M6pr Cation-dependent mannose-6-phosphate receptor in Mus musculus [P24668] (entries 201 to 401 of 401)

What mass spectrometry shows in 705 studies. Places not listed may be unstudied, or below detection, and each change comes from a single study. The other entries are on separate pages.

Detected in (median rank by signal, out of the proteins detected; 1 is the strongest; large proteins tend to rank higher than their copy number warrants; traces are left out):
* head — #1900 of 5800 (1 study)
* CLU177 cells — #1600 of 4100 (1 study)
* MIN6 cells — #1900 of 5600 (2 studies, 1400 to 2400)
* abscess interface (Mus musculus with Staphylococcus aureus) — #1200 of 2200 (1 study)
* somites — #2200 of 7500 (1 study)
* dorsal root ganglion macrophages — #1100 of 1900 (1 study)
* pre-B cells — #1400 of 3000 (2 studies, 1200 to 1600)
* ileum — #2000 of 6100 (1 study)
* hippocampal neurons — #2200 of 7300 (2 studies, 1100 to 3300)
* synovial fluid cells — #1400 of 3100 (1 study)
* neural retina — #2000 of 6200 (2 studies, 1800 to 2200)
* sperm — #1700 of 4200 (3 studies, 1100 to 2300)
* retinal progenitor cells — #1800 of 4700 (1 study)
* lung tumor-derived cells — #1200 of 2000 (1 study)
* frontal cortex — #1700 of 4200 (1 study)
* LSK hematopoietic stem and progenitor cells — #1000 of 1500 (1 study)
* cortical thymic epithelial cells — #1400 of 2900 (1 study)
* alveolar type 2 cells — #1600 of 3700 (1 study)
* Purkinje cells — #1400 of 2600 (1 study)
* round spermatids — #2100 of 6100 (2 studies, 1800 to 2300)
* lymph node T cells — #2200 of 7000 (1 study)
* TtT/GF cells — #1200 of 2000 (1 study)
* left atrium — #1900 of 5300 (2 studies, 1600 to 2300)
* ventral tegmental area — #1500 of 3200 (1 study)
* preCFU-E bone marrow progenitors — #1800 of 4400 (1 study)
* brain — #2000 of 5500 (38 studies, middle half 1600 to 2300)
* hypothalamus — #1900 of 5000 (8 studies, middle half 1600 to 2800)
* aorta — #1700 of 4000 (4 studies, 500 to 2400)
* glomeruli — #2700 of 9700 (1 study)
* cerebellum — #1600 of 3600 (9 studies, middle half 1200 to 2100)
* right atrium — #2000 of 5500 (2 studies, 1900 to 2200)
* prefrontal cortex — #2000 of 5600 (4 studies, 1700 to 2900)
* hippocampus — #1800 of 4400 (34 studies, middle half 1600 to 2100)
* corpus callosum — #2000 of 5100 (2 studies, 710 to 3200)
* lens — #1600 of 3200 (1 study)
* blastocyst — #1800 of 4200 (3 studies, 1200 to 3700)
* prostate — #1500 of 3100 (2 studies, 1400 to 1700)
* retina — #1900 of 4500 (10 studies, middle half 1600 to 2000)
* preMegE bone marrow progenitors — #1800 of 4200 (1 study)
* spinal cord stem cell cultures — #2500 of 7700 (1 study)
* cardiac outflow tract — #2200 of 6200 (1 study)
* neuroblastoma tumor — #2600 of 8200 (2 studies, 2000 to 3200)
* forebrain — #2500 of 7600 (1 study)
* RAW264.7 cells (Mus musculus with Streptococcus suis) — #1600 of 2800 (1 study)
* mixed forebrain culture — #1700 of 3300 (1 study)
* cecum — #2000 of 4200 (1 study)
* diaphragm — #2400 of 6100 (1 study)
* gastruloids — #2200 of 5000 (1 study)
* right ventricle — #2200 of 4900 (3 studies, 1800 to 2900)
* large intestine — #2700 of 7300 (1 study)
* B16-F10 cells — #2800 of 7400 (1 study)
* LLC cells — #2400 of 5500 (1 study)
* heart — #2200 of 4400 (18 studies, middle half 1700 to 2400)
* LM3 cells — #2500 of 5800 (1 study)
* striatum — #2400 of 5200 (6 studies, 1400 to 2600)
* back skin — #2000 of 3600 (1 study)
* saliva — #1700 of 2700 (1 study)
* reprogrammed hepatocytes — #2100 of 3800 (1 study)
* lung fibroblasts — #2800 of 7100 (1 study)
* oocytes — #2100 of 3700 (3 studies, 1300 to 2100)
* blood myeloid cells — #2700 of 6000 (1 study)
* cortico-hippocampal neurons — #2100 of 3800 (1 study)
* forepaw — #2000 of 3500 (1 study)
* embryonic cerebral cortex — #2700 of 6200 (2 studies, 2500 to 3000)
* fetal liver HSPCs — #2100 of 3800 (1 study)
* soleus muscle — #2400 of 4500 (4 studies, 930 to 2900)
* left ventricle — #2500 of 4900 (4 studies, 1800 to 3100)
* heart infarct border zone — #1900 of 2900 (1 study)
* neocortex — #2500 of 5100 (1 study)
* cortical neurons — #2700 of 5800 (6 studies, 1700 to 3300)
* iKras PDAC cells — #2600 of 5100 (1 study)
* Th2 cells — #3000 of 7200 (2 studies)
* olfactory bulb — #1900 of 2800 (1 study)
* morula — #2100 of 3300 (1 study)
* full-grown oocytes — #2100 of 3400 (1 study)
* skeletal muscle — #2400 of 4200 (6 studies, 1200 to 4100)
* hippocampal graft (Homo sapiens with Mus musculus) — #3300 of 7600 (1 study)
* Paneth cells (Mus musculus with Salmonella enterica) — #2600 of 4600 (1 study)
* mini-oocytes — #3100 of 6000 (1 study)
* mammary xenograft tumor (Homo sapiens with Mus musculus) — #3600 of 8100 (1 study)
* primary neurons — #3900 of 9200 (1 study)
* KPK cells — #2500 of 3700 (1 study)
* Paneth cells — #2900 of 4600 (1 study)
* embryo head — #3700 of 7400 (1 study)
* CGR8 cells — #3500 of 6000 (1 study)
* colon (Mus musculus with Citrobacter rodentium) — #3300 of 4700 (1 study)

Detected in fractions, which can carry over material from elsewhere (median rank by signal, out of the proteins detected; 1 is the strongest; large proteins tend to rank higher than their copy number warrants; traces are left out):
* COPI vesicles — #16 of 560 (1 study)
* bone marrow-derived dendritic cells, phagosomes — #100 of 2300 (1 study)
* M1 myeloid leukemia cells, cell surface — #62 of 800 (1 study)
* lung, extracellular vesicles — #120 of 2600 (1 study)
* bone marrow-derived macrophages, phagosomes — #110 of 2100 (1 study)
* brain, extracellular vesicles — #130 of 2100 (3 studies, 87 to 280)
* dental epithelium, nucleus — #140 of 2000 (1 study)
* brain microvessels, microvascular fragments — #300 of 9100 (1 study)
* J774 macrophages, light membranes — #180 of 3100 (1 study)
* RAW264.7 osteoclast-like cells, extracellular vesicles — #82 of 610 (1 study)
* bone marrow, membranes — #320 of 8500 (1 study)
* RAW264.7 cells, phagosomes — #200 of 2800 (1 study)
* adipocytes, extracellular vesicles — #160 of 1800 (1 study)
* E0771 LM2 cells, plasma membrane — #240 of 3300 (1 study)
* splenic dendritic cells, intracellular compartment — #180 of 1500 (1 study)
* T-cell blasts, exosomes — #260 of 3100 (1 study)
* small intestinal epithelial cells, membranes — #370 of 6400 (1 study)
* RAW264.7 cells, exosomes — #140 of 790 (1 study)
* embryonic stem cells, cell surface — #200 of 1000 (1 study)
* hepatic stellate cells, membranes — #400 of 3900 (1 study)
* splenic dendritic cells, plasma membrane — #260 of 1400 (1 study)
* B16-F1R2 cells, extracellular vesicles — #270 of 1500 (1 study)
* dental epithelium, cytoplasm — #200 of 790 (1 study)
* B16-F1 cells, extracellular vesicles — #300 of 1500 (1 study)
* gonadal white adipocytes, culture medium — #660 of 6900 (1 study)
* mesothelial cells, membranes — #660 of 6000 (1 study)
* B16-F10 cells, extracellular vesicles — #350 of 1400 (2 studies, 330 to 370)
* GT1-7 cells, mitochondria — #550 of 3400 (1 study)
* MH-S cells, extracellular vesicles — #620 of 4300 (1 study)
* cytotoxic T cells, extracellular vesicles — #380 of 1500 (1 study)
* T-cell blasts, T-cell immunological synaptosomes — #560 of 3300 (1 study)
* induced regulatory T cells, cell surface — #590 of 2400 (1 study)
* spleen, integral membranes — #580 of 2200 (1 study)
* embryonic fibroblasts, membranes — #780 of 3700 (1 study)
* hippocampus, autophagic vesicles — #550 of 1800 (1 study)
* lung, integral membranes — #600 of 2200 (1 study)
* kidney, nuclear extract — #1200 of 7200 (1 study)
* heart, membranes — #720 of 2700 (1 study)
* bone marrow neutrophils, neutrophil extracellular traps — #950 of 4600 (1 study)
* cerebral cortex, cytosol — #1300 of 8200 (1 study)
* brain endothelial cells, extracellular vesicles — #1100 of 4900 (1 study)
* C2C12 cells, cytoplasm — #1300 of 6900 (1 study)
* liver, post-nuclear supernatant — #990 of 3800 (1 study)
* hippocampus, cytosol — #1400 of 7800 (1 study)
* lung, nuclear extract — #1700 of 7400 (1 study)
* bone marrow, cytoplasm — #1800 of 7300 (1 study)
* hippocampus, synaptosomes — #2000 of 8100 (1 study)
* cerebral cortex, synaptosomes — #2200 of 8100 (1 study)

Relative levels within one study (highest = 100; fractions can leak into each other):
* lung 100, spleen 56, kidney 36, thymus 20
* tendon 100, skeletal muscle 27, muscle-tendon junction 24
* cultured microglia 100, BV-2 cells 71, microglia 46
* subcutaneous white adipose tissue 100, gonadal adipose tissue 94, bone marrow 93, spleen 88, down to heart 18
* dorsal root ganglion 100, paw skin 63, dorsal spinal cord 60, sciatic nerve 35
* fractions of 4T1 cells: 2800 g pellet 100, motile vesicles 95, large extracellular vesicles 36, small extracellular vesicles 26, down to blebbisomes 19

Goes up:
* blastocysts from C57BL/6J female x PWK/PhJ male mice, cultured in vitro from 8-cell embryos vs full-grown oocytes of C57BL/6J female mice | blastocyst vs full-grown oocyte | 2.5x (n=2)
* bone marrow-derived macrophages from C57BL/6 mice differentiated in culture with M-CSF | PGN4.9 nanoadjuvant vs no nanoadjuvant, in IL-4-polarised macrophages | 2.2x (n=3)
* EpCAM+ colonic epithelial cells sorted from distal colon of C57BL/6 mice | CRM12 C. rodentium-attached cells (6 dpi) vs uninfected | 1.3x (n=3)
* mouse embryonic fibroblasts and early iPSC colonies during reprogramming with Yamanaka factors | CYLD-deficient vs wild-type, day 3 of reprogramming | 1.7x (n=3)
* heart tissue of mice | heterozygous Chchd10 mutant knock-in vs wild type | 2x (n=4)
* cultured mouse keratinocytes co-cultured with dermal fibroblasts | Foxn1 overexpression vs GFP control, both in normoxia | 1.5x
* cultured mouse keratinocytes co-cultured with dermal fibroblasts | Foxn1 overexpression vs GFP control, both in hypoxia | 1.6x
* kidney of adult mice | unilateral ureteral obstruction vs sham operation | 1.8x (n=5)
* whole lenses of postnatal day 1 C57BL/6J mice | K6W-Ub transgenic vs wild type, at postnatal day 1 | 1.4x (n=3)
* cultured primary mouse mast cells | IgE and IL-4 vs untreated | 1.8x (n=4)
* matrix vesicles isolated from extracellular matrix of MC3T3-E1 mouse osteoblast cultures | day 21 vs day 7 of osteogenic differentiation | 1.5x (n=3)
* mouse embryonic fibroblast (MEF) cells | osmotic stress (sucrose 450 mosm/L, 24 h) vs control medium, both mock transfected | 1.8x (n=5)
* mouse embryonic fibroblast (MEF) cells | osmotic stress (sucrose 450 mosm/L, 24 h) vs control medium, both Bpgm knockdown | 2.2x (n=5)
* MutuDC dendritic cell line from mouse | CpG vs mock | 1.7x (n=3)
* mouse NIH-3T3 fibroblasts | valinomycin with oleic acid vs valinomycin alone | 5.8x (n=3)
* phagosomes isolated from RAW264.7 mouse macrophages | IFN-γ activation vs resting | 3.3x (n=3)
* microvesicles isolated from culture medium of mouse RAW 264.7 macrophages | Mycobacterium abscessus infection vs uninfected | 1.7x (n=3)
* retinas of young adult C57BL/6J mice raised in the dark until P28 then in cyclic light | rd10 retinal degeneration vs wild type | 1.8x (n=6)

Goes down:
* splenic follicular B cells from mice, sorted and activated in culture with anti-IgM and IL-4 for 24 h | Myc knockout vs control | 1.7x (n=3)
* mouse E14Tg2a embryonic stem cells | serum/LIF steady state vs 2iL ground state | 1.7x (n=3)
* epididymal visceral white adipose tissue of mice | 8 weeks high-fat diet vs 8 weeks regular chow | 1.7x (n=5)
* mouse NIH-3T3 fibroblasts | valinomycin vs vehicle | 4.5x (n=3)
* oocytes isolated from mouse ovaries | postnatal day 5 vs day 2 | 1.6x (n=6)
* oocytes isolated from mouse ovaries | postnatal day 10 vs day 5 | 1.5x (n=6)
* sorted blood reticulocytes of mice | Ube2h conditional knockout (Vav1-Cre) vs wild type | 1.5x (n=3)
* superior mesenteric artery of 14-week-old mice | smooth muscle-specific LRP1 knockout vs wild type | 2.2x (n=4)

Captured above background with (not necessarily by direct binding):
* streptavidin pull-downs of biotinylated proteins from BV-2 mouse microglia expressing TurboID alone vs streptavidin pull-downs of biotinylated proteins from untransduced BV-2 mouse microglia | TurboID-expressing cells vs untransduced cells, both with biotin and PBS | 2.7x (n=3)
* Strep-Tactin pull-downs from short-term expanded primary CD4+ T cells of mice | CD5-OST pull-down vs wild-type control pull-down, anti-CD3 and anti-CD4 stimulation for 300 s | 3.5x (n=3)
* streptavidin pull-downs of biotin-tetrazine clicked proteins from mouse DC2.4 dendritic cells | 10 µM sterculic acid vs vehicle, both after 100 ng/mL LPS for 24 h | 2.2x (n=3)
* acyl-biotin exchange pull-downs from immortalized mouse bone marrow-derived macrophages | hydroxylamine-treated vs no-hydroxylamine control, untreated cells | quantified only in untreated HA+ (n=3)
* acyl-biotin exchange pull-downs from immortalized mouse bone marrow-derived macrophages | hydroxylamine-treated vs no-hydroxylamine control, LPS-stimulated cells | quantified only in LPS HA+ (n=3)
* streptavidin pull-downs from mouse MuTuDC dendritic cells expressing TurboID-IRAP | biotin added vs no biotin, after yeast cell uptake | quantified only in with biotin (n=4)
* streptavidin pull-downs from ventral midbrain of adult mice with APEX2 expressed in dopaminergic neurons | APEX2 labeling vs APEX2-negative control | quantified only in VM APEX2 (n=4)

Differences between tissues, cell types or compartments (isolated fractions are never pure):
* extracellular vesicles from mouse 4T1 breast cancer cells | MoVes vs small EVs | 4.2x higher (n=3)
* extracellular vesicles from mouse 4T1 breast cancer cells | MoVes vs large EVs | 2.3x higher (n=3)
* Mus musculus brain | pericentric heterochromatin vs whole nuclei, brain | quantified only in brain nuclei (n=3)
* Mus musculus | brain capillary fraction vs whole brain lysate | 6.8x higher (n=4)
* Mus musculus | isolated brain endothelial cells vs full brain tissue | 4.2x higher (n=4)
* Mus musculus | dorsal spinal cord vs dorsal root ganglia | 1.6x lower (n=6)
* Mus musculus | kidney vs brain | 1.6x higher (n=2)
* Mus musculus nuclear extract | kidney vs liver, ZT4 | 2.5x higher (n=3)
* Mus musculus nuclear extract | kidney vs liver, ZT7 | 2.1x higher (n=3)
* Mus musculus | liver vs brain | 1.3x higher (n=2)
* Mus musculus | lung vs kidney | 1.8x higher (n=3)
* Mus musculus membranes | lung vs liver | 5x higher (n=3)
* Mus musculus nuclear extract | lung vs liver, ZT7 | 2.4x higher (n=3)
* mouse neural stem cells | nucleus vs whole cell input | 1.6x lower (n=4)
* mouse neural stem cells | nucleus vs cytosol | 1.5x lower (n=4)
* Mus musculus | outer nuclear layer vs photoreceptor segments, in control mice | 2.2x higher (n=6)
* Mus musculus T-cell blasts | TIS vs parental cell lysate | 3x higher (n=3)
* Mus musculus T-cell blasts | exosomes vs parental cell lysate | 14x higher (n=3)
* Mus musculus T-cell blasts | TIS vs parental cell lysate | 8.7x higher (n=3)
* Mus musculus T-cell blasts | exosomes vs parental cell lysate | 5.1x higher (n=3)
* soleus muscle of mice, dissected into parts | tendon vs central muscle | 3.3x higher (n=4)
* soleus muscle of mice, dissected into parts | tendon vs muscle-tendon junction | 3.5x higher (n=4)
* Mus musculus | thymus vs spleen | 3.1x lower (n=3)

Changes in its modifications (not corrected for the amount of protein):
* S268 phosphorylation (P24668): mouse 3T3-L1 adipocytes differentiated in culture | chronic insulin vs untreated, both insulin-stimulated | 2.3x higher (n=4)
* S268 phosphorylation (P24668): mouse 3T3-L1 adipocytes differentiated in culture | TNF vs untreated, both insulin-stimulated | 1.8x higher (n=4)
* S268 phosphorylation (P24668): mouse 3T3-L1 adipocytes differentiated in culture | antimycin A vs untreated, both insulin-stimulated | 1.7x higher (n=4)
* S268 phosphorylation (P24668): ULK1/ULK2 double knockout mouse embryonic fibroblasts | HBSS starvation (1 h) vs fed DMEM, in ULK1-re-expressing cells | 1.6x lower (n=5)